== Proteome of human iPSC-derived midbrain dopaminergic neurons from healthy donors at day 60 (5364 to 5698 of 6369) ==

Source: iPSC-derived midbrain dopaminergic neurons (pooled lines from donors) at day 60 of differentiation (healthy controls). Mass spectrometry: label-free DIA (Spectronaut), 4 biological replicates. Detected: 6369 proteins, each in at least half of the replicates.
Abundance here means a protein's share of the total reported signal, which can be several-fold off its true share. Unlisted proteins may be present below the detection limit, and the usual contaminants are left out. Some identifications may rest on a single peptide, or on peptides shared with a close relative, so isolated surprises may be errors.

Rank	Gene	Protein	Amount (ppm)
5364	ABCB8	Mitochondrial potassium channel ATP-binding subunit	8.6
5365	TSPYL4	Testis-specific Y-encoded-like protein 4	8.5
5366	ARRB2	Beta-arrestin-2	8.5
5367	SLC67A1	Solute carrier family 67 member A1	8.5
5368	TMEM120A	Transmembrane protein 120A	8.5
5369	NFATC1	Nuclear factor of activated T-cells, cytoplasmic 1	8.5
5370	TLCD3A	TLC domain-containing protein 3A	8.5
5371	TTC39C	Tetratricopeptide repeat protein 39C	8.5
5372	INTS15	Integrator complex subunit 15	8.5
5373	WAPL	Wings apart-like protein homolog	8.5
5374	PDE4C	3',5'-cyclic-AMP phosphodiesterase 4C	8.5
5375	FHIP2B	FHF complex subunit HOOK-interacting protein 2B	8.5
5376	PACSIN1	Protein kinase C and casein kinase substrate in neurons protein 1	8.5
5377	MUC5B	Mucin-5B	8.5
5378	WDR54	WD repeat-containing protein 54	8.5
5379	SPG7	Mitochondrial inner membrane m-AAA protease component paraplegin	8.4
5380	TTC13	Tetratricopeptide repeat protein 13	8.4
5381	TRDN	Triadin	8.4
5382	RAB11FIP2	Rab11 family-interacting protein 2	8.4
5383	PPP1R12C	Protein phosphatase 1 regulatory subunit 12C	8.4
5384	CNOT11	CCR4-NOT transcription complex subunit 11	8.4
5385	ZCCHC8	Zinc finger CCHC domain-containing protein 8	8.4
5386	RAF1	RAF proto-oncogene serine/threonine-protein kinase	8.4
5387	MBOAT2	Membrane-bound glycerophospholipid O-acyltransferase 2	8.4
5388	CDKN2AIPNL	CDKN2AIP N-terminal-like protein	8.4
5389	WNK3	Serine/threonine-protein kinase WNK3	8.4
5390	STXBP2	Syntaxin-binding protein 2	8.4
5391	MED30	Mediator of RNA polymerase II transcription subunit 30	8.4
5392	SMG1	Serine/threonine-protein kinase SMG1	8.4
5393	KDELR1	ER lumen protein-retaining receptor 1	8.3
5394	TSSC4	U5 small nuclear ribonucleoprotein TSSC4	8.3
5395	PPHLN1	Periphilin-1	8.3
5396	MYH11	Myosin-11	8.3
5397	TAPT1	Transmembrane anterior posterior transformation protein 1 homolog	8.3
5398	SEC14L2	SEC14-like protein 2	8.3
5399	FBXL2	F-box/LRR-repeat protein 2	8.3
5400	TRIML1	Probable E3 ubiquitin-protein ligase TRIML1	8.3
5401	TOP2B	DNA topoisomerase 2-beta	8.3
5402	OARD1	ADP-ribose glycohydrolase OARD1	8.3
5403	GEMIN6	Gem-associated protein 6	8.3
5404	MRPS5	Small ribosomal subunit protein uS5m	8.3
5405	MCOLN1	Mucolipin-1	8.2
5406	GNAL	Guanine nucleotide-binding protein G(olf) subunit alpha	8.2
5407	HERC1	Probable E3 ubiquitin-protein ligase HERC1	8.2
5408	MAN2C1	Alpha-mannosidase 2C1	8.2
5409	NEDD1	Protein NEDD1	8.2
5410	PRRC2A	Protein PRRC2A	8.2
5411	BID	BH3-interacting domain death agonist	8.2
5412	PROM1	Prominin-1	8.2
5413	PLEKHM2	Pleckstrin homology domain-containing family M member 2	8.2
5414	EIF2D	Eukaryotic translation initiation factor 2D	8.2
5415	ADAM17	Disintegrin and metalloproteinase domain-containing protein 17	8.2
5416	TBC1D22A	TBC1 domain family member 22A	8.2
5417	KALRN	Kalirin	8.2
5418	SHMT1	Serine hydroxymethyltransferase, cytosolic	8.2
5419	AGL	Glycogen debranching enzyme	8.2
5420	DNAL1	Dynein axonemal light chain 1	8.2
5421	MEMO1	Protein MEMO1	8.2
5422	TMCC1	Transmembrane and coiled-coil domains protein 1	8.2
5423	NUDT12	NAD-capped RNA hydrolase NUDT12	8.1
5424	SMG8	Nonsense-mediated mRNA decay factor SMG8	8.1
5425	PDK3	[Pyruvate dehydrogenase (acetyl-transferring)] kinase isozyme 3, mitochondrial	8.1
5426	SCAPER	S phase cyclin A-associated protein in the endoplasmic reticulum	8.1
5427	BBS4	BBSome complex member BBS4	8.1
5428	COL15A1	Collagen alpha-1(XV) chain	8.1
5429	COL26A1	Collagen alpha-1(XXVI) chain	8.1
5430	RBM15	RNA-binding protein 15	8.1
5431	RECQL5	ATP-dependent DNA helicase Q5	8.1
5432	TNFAIP3	Tumor necrosis factor alpha-induced protein 3	8.1
5433	NEXN	Nexilin	8.1
5434	SLC20A2	Sodium-dependent phosphate transporter 2	8.1
5435	ATG12	Ubiquitin-like protein ATG12	8.1
5436	ARF1	ADP-ribosylation factor 1	8
5437	SCAF8	SR-related and CTD-associated factor 8	8
5438	LRRC8A	Volume-regulated anion channel subunit LRRC8A	8
5439	SMAD1	Mothers against decapentaplegic homolog 1	8
5440	KIAA1191	Putative monooxygenase p33MONOX	8
5441	PAFAH2	Platelet-activating factor acetylhydrolase 2, cytoplasmic	8
5442	KITLG	Kit ligand	8
5443	DYRK1A	Dual specificity tyrosine-phosphorylation-regulated kinase 1A	8
5444	CLSTN2	Calsyntenin-2	8
5445	TMEM231	Transmembrane protein 231	8
5446	SFXN4	Sideroflexin-4	8
5447	PLCB4	1-phosphatidylinositol 4,5-bisphosphate phosphodiesterase beta-4	8
5448	CASKIN1	Caskin-1	8
5449	SMG9	Nonsense-mediated mRNA decay factor SMG9	8
5450	BRAT1	Integrator complex assembly factor BRAT1	8
5451	ITGA7	Integrin alpha-7	7.9
5452	PNKP	Bifunctional polynucleotide phosphatase/kinase	7.9
5453	TMEM41A	Transmembrane protein 41A	7.9
5454	INTS9	Integrator complex subunit 9	7.9
5455	ACAP3	Arf-GAP with coiled-coil, ANK repeat and PH domain-containing protein 3	7.9
5456	GBA2	Non-lysosomal glucosylceramidase	7.9
5457	MLH1	DNA mismatch repair protein Mlh1	7.9
5458	MT-CO3	Cytochrome c oxidase subunit 3	7.9
5459	PEX3	Peroxisomal biogenesis factor 3	7.9
5460	PBLD	Phenazine biosynthesis-like domain-containing protein	7.9
5461	CDK9	Cyclin-dependent kinase 9	7.9
5462	PRXL2B	Prostamide/prostaglandin F synthase	7.9
5463	CD82	CD82 antigen	7.9
5464	FCHSD2	F-BAR and double SH3 domains protein 2	7.9
5465	SLC12A7	Solute carrier family 12 member 7	7.8
5466	ACAD11	Acyl-CoA dehydrogenase family member 11	7.8
5467	HK2	Hexokinase-2	7.8
5468	UBR5	E3 ubiquitin-protein ligase UBR5	7.8
5469	IFT43	Intraflagellar transport protein 43 homolog	7.8
5470	SBF2	Myotubularin-related protein 13	7.8
5471	EMILIN2	EMILIN-2	7.8
5472	PDS5A	Sister chromatid cohesion protein PDS5 homolog A	7.8
5473	TLK2	Serine/threonine-protein kinase tousled-like 2	7.8
5474	FBLIM1	Filamin-binding LIM protein 1	7.8
5475	UAP1L1	UDP-N-acetylhexosamine pyrophosphorylase-like protein 1	7.8
5476	WBP1L	WW domain binding protein 1-like	7.8
5477	RNF213	E3 ubiquitin-protein ligase RNF213	7.8
5478	RNGTT	mRNA-capping enzyme	7.8
5479	MTA3	Metastasis-associated protein MTA3	7.7
5480	ATM	Serine-protein kinase ATM	7.7
5481	TGFB2	Transforming growth factor beta-2 proprotein	7.7
5482	SIK2	Serine/threonine-protein kinase SIK2	7.7
5483	DENND4B	DENN domain-containing protein 4B	7.7
5484	AK6	Adenylate kinase isoenzyme 6	7.7
5485	MARS2	Methionine--tRNA ligase, mitochondrial	7.7
5486	OGFOD1	Prolyl 3-hydroxylase OGFOD1	7.7
5487	HSP90AA2P	Heat shock protein HSP 90-alpha A2	7.7
5488	NOP58	Nucleolar protein 58	7.7
5489	AUP1	Lipid droplet-regulating VLDL assembly factor AUP1	7.7
5490	DCAF1	DDB1- and CUL4-associated factor 1	7.7
5491	BYSL	Bystin	7.6
5492	VSTM2L	V-set and transmembrane domain-containing protein 2-like protein	7.6
5493	PLCB3	1-phosphatidylinositol 4,5-bisphosphate phosphodiesterase beta-3	7.6
5494	SIRPA	Tyrosine-protein phosphatase non-receptor type substrate 1	7.6
5495	ARAF	Serine/threonine-protein kinase A-Raf	7.6
5496	HNMT	Histamine N-methyltransferase	7.6
5497	ATF2	Cyclic AMP-dependent transcription factor ATF-2	7.6
5498	DAXX	Death domain-associated protein 6	7.6
5499	ZZEF1	Zinc finger ZZ-type and EF-hand domain-containing protein 1	7.6
5500	CALY	Neuron-specific vesicular protein calcyon	7.6
5501	MBTPS2	Membrane-bound transcription factor site-2 protease	7.6
5502	LMF1	Lipase maturation factor 1	7.6
5503	FIG4	Polyphosphoinositide phosphatase	7.6
5504	NR2C2AP	Nuclear receptor 2C2-associated protein	7.6
5505	NOMO1	BOS complex subunit NOMO1	7.6
5506	HMGN4	High mobility group nucleosome-binding domain-containing protein 4	7.5
5507	MORC3	MORC family CW-type zinc finger protein 3	7.5
5508	CASTOR2	Cytosolic arginine sensor for mTORC1 subunit 2	7.5
5509	SERINC3	Serine incorporator 3	7.5
5510	MRPS34	Small ribosomal subunit protein mS34	7.5
5511	RENBP	N-acylglucosamine 2-epimerase	7.5
5512	AP1M2	AP-1 complex subunit mu-2	7.5
5513	IPO13	Importin-13	7.5
5514	RBM4B	RNA-binding protein 4B	7.5
5515	SCUBE3	Signal peptide, CUB and EGF-like domain-containing protein 3	7.4
5516	NFKB2	Nuclear factor NF-kappa-B p100 subunit	7.4
5517	DDX21	Nucleolar RNA helicase 2	7.4
5518	BBS5	BBSome complex member BBS5	7.4
5519	SLC8A2	Sodium/calcium exchanger 2	7.4
5520	TUBA3E	Tubulin alpha-3E chain	7.4
5521	ARHGAP23	Rho GTPase-activating protein 23	7.4
5522	MMP10	Stromelysin-2	7.4
5523	RRAGD	Ras-related GTP-binding protein D	7.4
5524	SYF2	Pre-mRNA-splicing factor SYF2	7.4
5525	ITPR1	Inositol 1,4,5-trisphosphate-gated calcium channel ITPR1	7.4
5526	ACVR2A	Activin receptor type-2A	7.4
5527	PRORP	Mitochondrial ribonuclease P catalytic subunit	7.4
5528	MBD2	Methyl-CpG-binding domain protein 2	7.4
5529	CEMIP2	Cell surface hyaluronidase CEMIP2	7.4
5530	SH3BP5L	SH3 domain-binding protein 5-like	7.3
5531	CUTC	Copper homeostasis protein cutC homolog	7.3
5532	SLC39A14	Metal cation symporter ZIP14	7.3
5533	LARP4	La-related protein 4	7.3
5534	MICALL1	MICAL-like protein 1	7.3
5535	CRYBA4	Beta-crystallin A4	7.3
5536	TRABD	TraB domain-containing protein	7.3
5537	FAM124A	Protein FAM124A	7.3
5538	RHOQ	Rho-related GTP-binding protein RhoQ	7.3
5539	SMARCD1	SWI/SNF-related matrix-associated actin-dependent regulator of chromatin subfamily D member 1	7.3
5540	MAP4K3	Mitogen-activated protein kinase kinase kinase kinase 3	7.3
5541	UTP4	U3 small nucleolar RNA-associated protein 4 homolog	7.3
5542	SLC1A3	Excitatory amino acid transporter 1	7.3
5543	STK32C	Serine/threonine-protein kinase 32C	7.2
5544	TRIM65	E3 ubiquitin-protein ligase TRIM65	7.2
5545	LTBP3	Latent-transforming growth factor beta-binding protein 3	7.2
5546	SMARCA2	SWI/SNF-related matrix-associated actin-dependent regulator of chromatin subfamily A member 2	7.2
5547	TOR2A	Torsin-2A	7.2
5548	TMPPE	Transmembrane protein with metallophosphoesterase domain	7.2
5549	GLCE	D-glucuronyl C5-epimerase	7.2
5550	DNMT3A	DNA (cytosine-5)-methyltransferase 3A	7.2
5551	TMEM38B	Trimeric intracellular cation channel type B	7.2
5552	SLC1A2	Excitatory amino acid transporter 2	7.2
5553	POM121C/POM121	Nuclear envelope pore membrane protein POM 121C	7.2
5554	AGO3	Protein argonaute-3	7.2
5555	TTC38	Tetratricopeptide repeat protein 38	7.1
5556	GCH1	GTP cyclohydrolase 1	7.1
5557	AFG2A	ATPase family gene 2 protein homolog A	7.1
5558	ELAC2	Zinc phosphodiesterase ELAC protein 2	7.1
5559	ALKBH5	RNA demethylase ALKBH5	7.1
5560	MAN1A2	Mannosyl-oligosaccharide 1,2-alpha-mannosidase IB	7.1
5561	MAP9	Microtubule-associated protein 9	7.1
5562	AGO1	Protein argonaute-1	7.1
5563	AGFG2	Arf-GAP domain and FG repeat-containing protein 2	7.1
5564	GEMIN2	Gem-associated protein 2	7.1
5565	MCEE	Methylmalonyl-CoA epimerase, mitochondrial	7.1
5566	ADGRA2	Adhesion G protein-coupled receptor A2	7.1
5567	PCIF1	mRNA (2'-O-methyladenosine-N(6)-)-methyltransferase	7.1
5568	TMEM147	BOS complex subunit TMEM147	7.1
5569	PAPPA2	Pappalysin-2	7
5570	CC2D2A	Coiled-coil and C2 domain-containing protein 2A	7
5571	AGPAT5	1-acyl-sn-glycerol-3-phosphate acyltransferase epsilon	7
5572	ARHGEF9/SPATA13/ARHGEF4	Rho guanine nucleotide exchange factor 9	7
5573	PTPRG	Receptor-type tyrosine-protein phosphatase gamma	7
5574	MRRF	Ribosome-recycling factor, mitochondrial	7
5575	FBXL18	F-box/LRR-repeat protein 18	7
5576	TPST1	Protein-tyrosine sulfotransferase 1	7
5577	UGT8	2-hydroxyacylsphingosine 1-beta-galactosyltransferase	7
5578	PHYH	Phytanoyl-CoA dioxygenase, peroxisomal	7
5579	TSPAN14	Tetraspanin-14	6.9
5580	SPG11	Spatacsin	6.9
5581	XRCC4	DNA repair protein XRCC4	6.9
5582	MYO1E	Unconventional myosin-Ie	6.9
5583	POU2F1	POU domain, class 2, transcription factor 1	6.9
5584	ITGA1	Integrin alpha-1	6.9
5585	ZNF318	Zinc finger protein 318	6.9
5586	GCC1	GRIP and coiled-coil domain-containing protein 1	6.9
5587	HEMK2	Methyltransferase HEMK2	6.9
5588	S1PR2	Sphingosine 1-phosphate receptor 2	6.9
5589	DTNA	Dystrobrevin alpha	6.9
5590	RAB27A	Ras-related protein Rab-27A	6.9
5591	EIF2AK4	eIF-2-alpha kinase GCN2	6.9
5592	RCC1L	RCC1-like G exchanging factor-like protein	6.9
5593	GLA	Alpha-galactosidase A	6.9
5594	MAPDA	N6-Methyl-AMP deaminase	6.9
5595	TFIP11	Tuftelin-interacting protein 11	6.9
5596	PARL	Presenilin-associated rhomboid-like protein, mitochondrial	6.9
5597	PFKFB4	6-phosphofructo-2-kinase/fructose-2,6-bisphosphatase 4	6.9
5598	SFN	14-3-3 protein sigma	6.9
5599	MYBBP1A	Myb-binding protein 1A	6.9
5600	SGSH	N-sulphoglucosamine sulphohydrolase	6.8
5601	DHRS11	Dehydrogenase/reductase SDR family member 11	6.8
5602	CDK2	Cyclin-dependent kinase 2	6.8
5603	TXLNG	Gamma-taxilin	6.8
5604	ARL10	ADP-ribosylation factor-like protein 10	6.8
5605	DNAJC25	DnaJ homolog subfamily C member 25	6.8
5606	COX15	Heme A synthase COX15	6.8
5607	GUCY1A1	Guanylate cyclase soluble subunit alpha-1	6.8
5608	OSBPL3	Oxysterol-binding protein-related protein 3	6.8
5609	XIAP	E3 ubiquitin-protein ligase XIAP	6.8
5610	STAG1	Cohesin subunit SA-1	6.8
5611	SNX24	Sorting nexin-24	6.8
5612	NUP188	Nucleoporin NUP188	6.8
5613	SP1	Transcription factor Sp1	6.7
5614	QSOX1	Sulfhydryl oxidase 1	6.7
5615	PYCARD	Apoptosis-associated speck-like protein containing a CARD	6.7
5616	ANKHD1	Ankyrin repeat and KH domain-containing protein 1	6.7
5617	RPS6KB1	Ribosomal protein S6 kinase beta-1	6.7
5618	MFSD3	Major facilitator superfamily domain-containing protein 3	6.7
5619	UBXN2B	UBX domain-containing protein 2B	6.7
5620	PLCXD3	PI-PLC X domain-containing protein 3	6.7
5621	TRIM67/TRIM9	Tripartite motif-containing protein 67	6.7
5622	R3HCC1	R3H and coiled-coil domain-containing protein 1	6.7
5623	ARAP1	Arf-GAP with Rho-GAP domain, ANK repeat and PH domain-containing protein 1	6.7
5624	FADS3	Fatty acid desaturase 3	6.7
5625	SHC3	SHC-transforming protein 3	6.7
5626	MOB1B	MOB kinase activator 1B	6.7
5627	CYB561D2	Transmembrane reductase CYB561D2	6.7
5628	LTBP2	Latent-transforming growth factor beta-binding protein 2	6.7
5629	RALGPS2	Ras-specific guanine nucleotide-releasing factor RalGPS2	6.7
5630	NT5E	5'-nucleotidase	6.6
5631	TOP1MT	DNA topoisomerase I, mitochondrial	6.6
5632	VPS54	Vacuolar protein sorting-associated protein 54	6.6
5633	FBXL15	F-box/LRR-repeat protein 15	6.6
5634	MFSD8	Major facilitator superfamily domain-containing protein 8	6.6
5635	WDR6	tRNA (34-2'-O)-methyltransferase regulator WDR6	6.5
5636	KDM3B	Lysine-specific demethylase 3B	6.5
5637	STON2	Stonin-2	6.5
5638	PDGFRA	Platelet-derived growth factor receptor alpha	6.5
5639	CCDC9	Coiled-coil domain-containing protein 9	6.5
5640	HSPB8	Heat shock protein beta-8	6.5
5641	CCM2	Cerebral cavernous malformations 2 protein	6.5
5642	MTARC2	Mitochondrial amidoxime reducing component 2	6.4
5643	UNG	Uracil-DNA glycosylase	6.4
5644	OGFR	Opioid growth factor receptor	6.4
5645	OGFRL1	Opioid growth factor receptor-like protein 1	6.4
5646	MAST1	Microtubule-associated serine/threonine-protein kinase 1	6.4
5647	ARFRP1	ADP-ribosylation factor-related protein 1	6.4
5648	C6orf89	Bombesin receptor-activated protein C6orf89	6.4
5649	DISP2	Protein dispatched homolog 2	6.4
5650	CDK17	Cyclin-dependent kinase 17	6.4
5651	MTARC1	Mitochondrial amidoxime-reducing component 1	6.4
5652	FASTKD2	FAST kinase domain-containing protein 2, mitochondrial	6.4
5653	THEM4	Acyl-coenzyme A thioesterase THEM4	6.4
5654	ATP6V0A2	V-type proton ATPase 116 kDa subunit a 2	6.4
5655	CHKB	Choline/ethanolamine kinase	6.4
5656	RXRB	Retinoic acid receptor RXR-beta	6.3
5657	DDX56	Probable ATP-dependent RNA helicase DDX56	6.3
5658	NPR3	Atrial natriuretic peptide receptor 3	6.3
5659	TBC1D8B	TBC1 domain family member 8B	6.3
5660	FRYL	Protein furry homolog-like	6.3
5661	CES2	Cocaine esterase	6.3
5662	POMGNT1	Protein O-linked-mannose beta-1,2-N-acetylglucosaminyltransferase 1	6.3
5663	HYCC1	Hyccin	6.2
5664	C3orf38	Uncharacterized protein C3orf38	6.2
5665	PCDH9	Protocadherin-9	6.2
5666	POMT1	Protein O-mannosyl-transferase 1	6.2
5667	BPTF	Nucleosome-remodeling factor subunit BPTF	6.2
5668	TENM4	Teneurin-4	6.2
5669	CEP170B	Centrosomal protein of 170 kDa protein B	6.2
5670	DERL3/DERL2	Derlin-3	6.2
5671	PSD	PH and SEC7 domain-containing protein 1	6.2
5672	BNIP3	BCL2/adenovirus E1B 19 kDa protein-interacting protein 3	6.2
5673	LRRC8D	Volume-regulated anion channel subunit LRRC8D	6.2
5674	OSBPL6	Oxysterol-binding protein-related protein 6	6.2
5675	AKT2	RAC-beta serine/threonine-protein kinase	6.2
5676	FRMD4A	FERM domain-containing protein 4A	6.2
5677	CCDC32	Coiled-coil domain-containing protein 32	6.1
5678	ADCY2	Adenylate cyclase type 2	6.1
5679	SCN9A	Sodium channel protein type 9 subunit alpha	6.1
5680	TMEM104	Transmembrane protein 104	6.1
5681	INTS1	Integrator complex subunit 1	6.1
5682	FGFBP3	Fibroblast growth factor-binding protein 3	6.1
5683	SSC5D	Soluble scavenger receptor cysteine-rich domain-containing protein SSC5D	6.1
5684	FAM171B	Protein FAM171B	6.1
5685	NRIP3	Nuclear receptor-interacting protein 3	6.1
5686	BMI1	Polycomb complex protein BMI-1	6.1
5687	MPDZ	Multiple PDZ domain protein	6.1
5688	RERG	Ras-related and estrogen-regulated growth inhibitor	6.1
5689	REM2	GTP-binding protein REM 2	6.1
5690	PIK3R1	Phosphatidylinositol 3-kinase regulatory subunit alpha	6.1
5691	EPHB3	Ephrin type-B receptor 3	6.1
5692	AMER2	APC membrane recruitment protein 2	6.1
5693	KLHL22	Kelch-like protein 22	6.1
5694	RGS6	Regulator of G-protein signaling 6	6.1
5695	TERF2	Telomeric repeat-binding factor 2	6.1
5696	MAEA	E3 ubiquitin-protein transferase MAEA	6
5697	DDI1	Protein DDI1 homolog 1	6
5698	CGN	Cingulin	6